P-loop containing nucleoside triphosphate hydrolase protein (NCU00102) in Neurospora crassa [Q7RYM6]

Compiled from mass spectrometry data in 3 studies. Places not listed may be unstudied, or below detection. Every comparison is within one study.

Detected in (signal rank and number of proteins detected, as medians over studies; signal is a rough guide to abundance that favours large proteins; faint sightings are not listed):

  mycelium  no. 540 of 3600 (1 study)
  conidia  no. 1000 of 3600 (1 study)
  cultured cells  no. 1100 of 3200 (2 studies)